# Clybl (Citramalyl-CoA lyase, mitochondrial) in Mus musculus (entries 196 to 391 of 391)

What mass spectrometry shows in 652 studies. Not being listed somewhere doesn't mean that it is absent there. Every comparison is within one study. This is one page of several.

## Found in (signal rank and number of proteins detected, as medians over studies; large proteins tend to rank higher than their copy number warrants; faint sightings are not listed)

BMA3.1A7 cells	#2800 of 5500 (1 study)
E0771 cells	#2900 of 6000 (1 study)
J774A.1 cells	#3000 of 5900 (1 study)
pericytes	#2700 of 5000 (1 study)
Hoxb8 progenitor cells	#2700 of 4800 (1 study)
γδT17 cells	#3000 of 6100 (1 study)
fetal liver HSPCs	#2200 of 3300 (1 study)
neural retina	#3100 of 6200 (2 studies, 2200 to 3900)
T cells	#3200 of 6800 (2 studies, 3100 to 3300)
thymus	#3500 of 7900 (2 studies, 2600 to 4300)
immortalized macrophages	#2800 of 4900 (1 study)
macrophages	#2900 of 5500 (2 studies, 2200 to 3700)
kidney glomerulus	#3700 of 8800 (1 study)
sperm	#2700 of 4600 (2 studies, 2600 to 2800)
embryonic fibroblasts	#3200 of 6600 (10 studies, middle half 2900 to 4700)
blood progenitor cells	#3600 of 8300 (1 study)
cultured microglia	#3400 of 7000 (1 study)
T-cell blasts	#2600 of 4100 (1 study)
MH22a cells	#3200 of 6300 (1 study)
CGR8 cells	#3200 of 6000 (1 study)
spermatogonia	#3200 of 5900 (2 studies, 1900 to 4400)
NIH-3T3 cells	#3100 of 5800 (4 studies, 2600 to 3700)
muscle stem cells	#3200 of 5900 (2 studies, 2000 to 4300)
Neuro-2a cells	#3500 of 7200 (2 studies, 3200 to 3800)
spleen B cells	#3200 of 5900 (2 studies, 2900 to 3500)
spinal cord macrophages	#3900 of 8400 (1 study)
hippocampal graft (Homo sapiens with Mus musculus)	#3700 of 7600 (1 study)
gastruloids	#3000 of 5000 (1 study)
retina	#3000 of 4800 (7 studies, 1300 to 3300)
embryonic stem cells	#3300 of 5700 (16 studies, middle half 2900 to 3600)
spinal cord stem cell cultures	#3100 of 4900 (1 study)
colon (Mus musculus with Citrobacter rodentium)	#3100 of 4700 (1 study)
marginal zone B cells	#3200 of 4900 (1 study)
splenic marginal zone B cells	#3200 of 4900 (1 study)
B16-F10 cells	#3900 of 7400 (1 study)
liver sinusoidal endothelial cells	#3800 of 6500 (1 study)
neural stem cells	#3900 of 6500 (2 studies, 2200 to 5600)
preosteoclasts	#3600 of 5600 (1 study)
MIN6 cells	#4500 of 8300 (1 study)
activated B cells	#4300 of 7800 (2 studies, 4300 to 4400)
iKras PDAC cells	#3600 of 5100 (1 study)
bEnd.3 cells	#3900 of 5600 (1 study)
C2C12 cells	#4800 of 7200 (1 study)
posterior presomitic mesoderm	#5100 of 7800 (1 study)
podocytes	#5000 of 7400 (1 study)
anterior presomitic mesoderm	#5400 of 7800 (1 study)

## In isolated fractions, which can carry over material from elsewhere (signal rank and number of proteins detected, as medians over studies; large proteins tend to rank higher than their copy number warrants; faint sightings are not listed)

brown adipose tissue, mitochondria	#110 of 1100 (7 studies, 88 to 180)
brown adipocytes, mitochondria	#200 of 3200 (1 study)
kidney, mitochondria	#150 of 1100 (2 studies, 140 to 150)
heart left ventricle, soluble fraction	#330 of 3800 (1 study)
skeletal muscle, cytosol	#210 of 1500 (1 study)
skeletal muscle, mitochondria	#150 of 800 (2 studies, 150 to 160)
heart, mitochondria	#170 of 990 (12 studies, middle half 140 to 240)
kidney tubular epithelial cells, mitochondria	#200 of 1400 (1 study)
primary hepatocytes, culture medium	#400 of 2900 (1 study)
heart, decellularized extracellular matrix	#390 of 2600 (1 study)
gastrocnemius muscle, soluble fraction	#520 of 4300 (1 study)
liver, mitochondria	#340 of 1800 (6 studies, 240 to 500)
heart, membranes	#530 of 3800 (2 studies, 470 to 590)
cerebral cortex, synaptosomes	#730 of 6400 (2 studies, 700 to 760)
brain, mitochondria	#540 of 3100 (1 study)
primary hepatocytes, insoluble fraction	#460 of 2200 (1 study)
liver, cytoplasm	#810 of 6600 (1 study)
liver, extracellular vesicles	#380 of 1400 (1 study)
hippocampus, synaptosomes	#760 of 4800 (5 studies, 390 to 1400)
striatum, synaptosomes	#1100 of 7800 (1 study)
skeletal muscle, soluble fraction	#720 of 3100 (1 study)
gonadal white adipocytes, culture medium	#1100 of 6900 (1 study)
liver, membranes	#890 of 3500 (1 study)
brain microvessels, microvascular fragments	#1500 of 9100 (1 study)
prefrontal cortex, synaptic membranes	#880 of 3100 (1 study)
bone marrow, membranes	#1500 of 8500 (1 study)
brain, synaptoneurosomes	#1100 of 4300 (1 study)
cerebral cortex, synaptoneurosomes	#1600 of 8600 (1 study)
hippocampus, cytosol	#1700 of 7800 (1 study)
mesothelial cells, membranes	#1500 of 6000 (1 study)
brain, membranes	#1400 of 4600 (1 study)
small intestinal epithelial cells, membranes	#1600 of 6400 (1 study)
kidney, nuclear extract	#2000 of 7200 (1 study)
cerebral cortex, cytosol	#2200 of 8200 (1 study)

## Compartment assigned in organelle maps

mitochondrion	kidney, liver, tibialis anterior muscle, E14TG2a cells

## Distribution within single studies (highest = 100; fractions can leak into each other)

brown adipose tissue mitochondria 100, kidney mitochondria 66, heart mitochondria 49, liver mitochondria 34
left ventricle 100, right ventricle 83, right atrium 45, left atrium 43
heart 100, kidney 72, telencephalon 65, liver 46, down to skeletal muscle 30
kidney 100, liver 50, brain 32
kidney 100, lung 7, spleen 2, thymus 1
BV-2 cells 100, cultured microglia 41, microglia 18
kidney 100, liver 58, brain 29
heart 100, kidney 43, skeletal muscle 38, gonadal adipose tissue 32, down to lung 3
dorsal spinal cord 100, dorsal root ganglion 56, paw skin 43, sciatic nerve 40

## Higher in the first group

aorta segments of adult male Ldlr-/- mice; angiotensin II infusion vs saline: 2.2× (n=48)
primary B cells from mouse lymph nodes; MYCi361 vs untreated, both activated: 1.6× (n=3)
splenic CD23+ B cells from mice, purified and stimulated in vitro; TLR9 ligand added vs none, in wild-type B cells stimulated with anti-IgM and anti-CD40: 1.8× (n=4)
splenic CD23+ B cells from mice, purified and stimulated in vitro; TLR9 ligand added vs none, in Rock1 knockout B cells stimulated with anti-IgM and anti-CD40: 1.8× (n=4)
single pre-implantation mouse embryos; FOXO inhibitor vs none, both under mTOR inhibitor for 2 days: 1.6× (n=5)
single pre-implantation mouse embryos; FOXO inhibitor vs none, both with L-carnitine under mTOR inhibitor for 5 days: 1.6× (n=5)
brain of C57BL/6J mice; 4 weeks vs 1 week of age: 3.4× (n=9)
brown adipose tissue of mice; 12 weeks high-fat diet vs chow diet, in wild type: 1.4× (n=4)
C2C12 mouse myoblast cell lysates; Igf2 GGCT motif deletion vs wild type: 1.7×
mouse C3H10T1/2 cells; Acly shRNA knockdown vs control: 1.5× (n=3)
decellularized extracellular matrix of colon from mice; DSS colitis day 80 vs healthy: 1.9× (n=5)
mouse embryonic fibroblasts and early iPSC colonies during reprogramming with Yamanaka factors; CYLD-deficient vs wild-type, day 3 of reprogramming: 2.1× (n=3)
mouse E14 embryonic stem cells; mTOR inhibitor (48 h) vs untreated: 2× (n=3)
mouse EPP2 pancreatic cancer cells with doxycycline-induced Cas9; 50 nM rapamycin (40 h) vs DMSO in Elp3 knockout cells: 1.5× (n=5)
gastrocnemius muscle of adult male mice; COX10 knockout vs wild type: 1.7× (n=3)
ultrapure mitochondria isolated from hearts of 17-week-old mice; Ssbp1 knockout vs control: 1.3× (n=5)
cultured mouse keratinocytes co-cultured with dermal fibroblasts; Foxn1 overexpression vs GFP control, both in normoxia: 1.7×
cultured mouse keratinocytes co-cultured with dermal fibroblasts; Foxn1 overexpression vs GFP control, both in hypoxia: 1.7×
kidney of C57BL/6J mice; 4 weeks vs 1 week of age: 3.9× (n=10)
ultrapure mitochondria isolated from liver of adult male C57BL/6N mice on a chow diet; IMT vs vehicle, both on a chow diet: 2× (n=3)
ultrapure mitochondria isolated from liver of adult male C57BL/6N mice on a high-fat diet; IMT vs vehicle, both on a high-fat diet: 1.7× (n=3)
liver of C57BL/6J mice; 4 weeks vs 1 week of age: 1.6× (n=10)
liver of female Lal-/- (lysosomal acid lipase-deficient) mice; lanifibranor (30 mg/kg, 21 days) vs vehicle: 1.6× (n=4)
allograft tumors of mouse melanoma cells grown in C57BL/6 mice; Ndufs4 knockout vs non-targeting control: 1.7× (n=4)
pancreatic islets of female mice; beta-cell Vps41 knockout vs floxed control: 1.8× (n=3)
primary hepatocytes isolated from liver of adult male C57BL/6NTac mice and 2D-cultured vs liver of adult male C57BL/6NTac mice; 24 h 2D culture of primary hepatocytes vs whole liver: 2.1× (n=8)
primary myoblasts isolated from mouse gastrocnemius muscle and expanded in culture; ERK inhibitor (24 h) vs DMSO: 1.6× (n=3)
YFP-high sorted Purkinje neurons of mice; Mfn2 knockout vs control, at 8 weeks: 1.6× (n=3)
sorted blood reticulocytes of mice; Ube2h conditional knockout (Vav1-Cre) vs wild type: 1.4× (n=3)
sorted male germ cells from mouse testis; zygotene vs leptotene spermatocytes: 2.1× (n=3)
subcutaneous white adipose tissue of male C57BL/6J mice; cold (5 °C) vs thermoneutral (30 °C), 3 weeks: 3× (n=5)
testes of adult mice; Mov10l1 conditional knockout vs littermate control: 2.4× (n=5)
testis of six-week-old male C57 mice; NHWD870 (4 mg/kg, 3 weeks) vs untreated: 1.3× (n=3)
white adipose tissue of mice; 5% protein vs 20% protein diet, both high-carbohydrate, wild type: 2.3× (n=4)

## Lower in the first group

3T3-L1 adipocytes differentiated in culture; Lactobacillus reuteri lysate vs untreated, day 8 of differentiation: 2× (n=4)
primary B cells from mouse lymph nodes; activated vs naive: 1.6× (n=3)
B cells purified from lymph nodes of adult C57BL/6 mice; anti-IgM (40 h) vs naive: 2.3× (n=3)
cytoplasmic fraction of bone marrow cells from INR leukemic mice co-cultured with bone marrow endothelial cells; Compound 27 Elovl1 inhibitor (5 days) vs vehicle: 1.5× (n=3)
membrane fraction of bone marrow cells from INR leukemic mice co-cultured with bone marrow endothelial cells; Compound 27 Elovl1 inhibitor (7 days) vs vehicle: 1.8× (n=3)
primary CD4+ T cells from mice transduced with an empty vector; CD3/CD28 activation for 48 h vs non-stimulated, empty vector: 1.6× (n=4)
CD8+ T cells from wild-type mice; CD3/CD28 stimulation for 48 h vs not stimulated, Foxk1 knockout: 3.4× (n=4)
FFPE colon tissue of mice; DSS colitis vs untreated: 2.2× (n=3)
isolated colonic epithelial cells of mice; Citrobacter rodentium infection (14 days) vs uninfected, in epithelial Dhps-deleted mice: 1.9× (n=3)
isolated colonic epithelial cells of mice; epithelial Dhps deletion vs floxed control, both infected with Citrobacter rodentium: 1.8× (n=3)
EpCAM+ colonic epithelial cells sorted from distal colon of C57BL/6 mice; wild-type C. rodentium-attached cells (6 dpi) vs uninfected: 2.4× (n=3)
EpCAM+ colonic epithelial cells sorted from distal colon of C57BL/6 mice; CRM12 C. rodentium-attached cells (6 dpi) vs uninfected: 1.9× (n=3)
in vitro activated cytotoxic T lymphocytes from mouse, maintained in IL-2; Usp30 knockout vs wild type, IL-2 maintained: 4.6× (n=4)
in vitro activated cytotoxic T lymphocytes from mouse, maintained in IL-2; Usp30 knockout vs wild type, both restimulated with anti-CD3 for 4.5 h: 5.6× (n=4)
in vitro activated cytotoxic T lymphocytes from mouse, maintained in IL-2; Usp30 knockout vs wild type, both restimulated with anti-CD3 for 4.5 h plus cycloheximide: 8.2× (n=4)
mouse embryonic stem cells (E14TG2a) differentiated towards epiblast-like cells; 24 h of epiblast-like cell induction vs untreated: 1.9× (n=4)
mouse embryonic stem cells (E14TG2a) differentiated towards epiblast-like cells; 48 h of epiblast-like cell induction vs untreated: 2.5× (n=4)
epiblast-like cells differentiated for 48 h from mouse J1 embryonic stem cells vs naive mouse J1 embryonic stem cells cultured in 2i/LIF; epiblast-like cells (48 h differentiation) vs naive embryonic stem cells, both wild type: 3.1× (n=3)
epididymal visceral white adipose tissue of mice; 8 weeks high-fat diet vs 8 weeks regular chow: 2.2× (n=5)
epididymal visceral white adipose tissue of mice; 4 weeks high-fat diet then 4 weeks chow vs 8 weeks regular chow: 6.5× (n=5)
mouse embryonic stem cell-derived gastruloids; 48 h vs 0 h: 3.3× (n=3)
mouse embryonic stem cell-derived gastruloids; 72 h vs 0 h: 2.6× (n=3)
mouse embryonic stem cell-derived gastruloids; 96 h vs 0 h: 2.1× (n=3)
mouse embryonic stem cell-derived gastruloids; 120 h vs 0 h: 1.9× (n=3)
medium conditioned for 24 h by gonadal white adipose tissue adipocytes from high-fat-diet-fed mice; medium from Atg7 knockout adipocytes vs medium from wild type adipocytes, both on high-fat diet: 1.9× (n=4)
NP-40 soluble fraction of left ventricles of 14-17 week old mice; Rbm20 R636Q knock-in vs wild type: 1.3× (n=6)
immortalized bone-marrow-derived macrophages from mice; Pam3CSK4 (100 ng/mL, 6 h) vs untreated: 1.9× (n=3)
immortalized bone-marrow-derived macrophages from mice; extracellular Kdo2-lipid A (1 ng/mL, 24 h) vs untreated: 2× (n=3)
immortalized bone-marrow-derived macrophages from mice; transfected Kdo2-lipid A (1 ng/mL, 24 h) vs untreated: 1.5× (n=3)
immortalized bone-marrow-derived macrophages from mice; Pam3CSK4 priming then transfected Kdo2-lipid A vs untreated: 2.2× (n=3)
immortalized bone-marrow-derived macrophages from mice; Pam3CSK4 priming then transfected lipid IVa vs untreated: 2.8× (n=3)
immortalized mouse macrophages (wild type); LPS (6 h) vs untreated: 3.8× (n=3)
immortalized mouse macrophages (wild type); LPS (24 h) vs untreated: 6.2× (n=3)
immortalized mouse macrophages with CRISPR MARCKS knockout; LPS (24 h) vs untreated, in MARCKS knockout cells: 2.4× (n=3)
intestinal epithelial cells isolated from the colon of mice; wild-type Citrobacter rodentium infection vs uninfected: 2× (n=2)
kidney of adult mice; unilateral ureteral obstruction vs sham operation: 13× (n=5)
liver of BALB/c nude mice; SEKI melanoma xenograft cachexia vs tumour-free controls, females: 1.4× (n=2)
liver of male C57BL/6 mice; CCl4 vs olive oil control: 1.3× (n=3)
Meis1/Hoxa9-transformed mouse leukemic cells; TUT4/7 inhibitor 2266 vs DMSO vehicle: 1.6× (n=4)
oocyte-like cells (mini-oocytes) induced in culture from mouse embryonic stem cells vs fully grown oocytes collected from ovaries of mice; 4F mini-oocytes (day 21) vs in vivo fully grown oocytes: 1.5× (n=3)
right ventricle of mice; Pkp2 conditional knockout vs control: 1.4× (n=5)
spleen of C57BL/6J mice; 4 weeks vs 1 week of age: 1.5× (n=10)
superior mesenteric artery of 14-week-old mice; smooth muscle-specific LRP1 knockout vs wild type: 2.2× (n=4)

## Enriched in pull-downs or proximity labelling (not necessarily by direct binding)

streptavidin pull-downs from L3-L5 dorsal root ganglia of adult mice fed biotin water; Advillin-Cre TurboID vs Cre-negative control, both given biotin water: quantified only in TurboID neurons (n=8)
streptavidin pull-downs from plantar paw skin of adult mice fed biotin water; Advillin-Cre TurboID vs Cre-negative control, both given biotin water: quantified only in TurboID peripheral terminals (n=9)

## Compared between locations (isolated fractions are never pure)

Mus musculus; abscess interface vs cortex, 10 days post infection: 15× lower (n=2)
Mus musculus; brain capillary fraction vs whole brain lysate: 1.6× higher (n=4)
Mus musculus; dorsal spinal cord vs dorsal root ganglia: 1.8× higher (n=6)
Mus musculus mitochondria; heart vs brown adipose tissue: 1.8× lower (n=5)
Mus musculus; heart vs skeletal muscle: 3.3× higher (n=4)
Mus musculus mitochondria; kidney vs liver: 1.8× higher (n=5)
Mus musculus; kidney vs brain: 3.1× higher (n=2)
Mus musculus; kidney vs brain: 3.4× higher (n=2)
Mus musculus nuclear extract; kidney vs liver, ZT4: 1.5× higher (n=3)
Mus musculus nuclear extract; kidney vs liver, ZT7: 5× higher (n=3)
Mus musculus; abscess vs cortex, 4 days post infection: 10× lower (n=3)
Mus musculus; abscess vs cortex, 10 days post infection: 18× lower (n=2)
heart tissue of mice; left atrium vs left ventricle: 2.2× lower (n=3)
hepatocytes sorted by CD73 and E-cadherin from mouse liver; lobule layer 8 vs lobule layer 1: 1.6× higher (n=5)
Mus musculus; liver vs kidney: 1.5× lower (n=4)
Mus musculus; liver vs brain: 1.6× higher (n=2)
Mus musculus; liver vs brain: 2× higher (n=2)
Mus musculus; lung vs kidney: 15× lower (n=3)
Mus musculus nuclear extract; lung vs liver, ZT10: 7.3× lower (n=3)
Mus musculus; pDC vs cDC1: 1.9× higher (n=4)
Mus musculus; pDC vs cDC2: 1.5× higher (n=4)
Mus musculus; preCFU-E vs preMegE, both wild type: 1.8× higher (n=3)
heart tissue of mice; right atrium vs right ventricle: 1.9× lower (n=3)
Mus musculus T-cell blasts; exosomes vs parental cell lysate: 3.7× higher (n=3)
Mus musculus; telencephalon vs cerebellum: 1.5× higher (n=4)
soleus muscle of mice, dissected into parts; tendon vs central muscle: 1.9× lower (n=4)
Mus musculus; thymus vs spleen: 7.6× lower (n=3)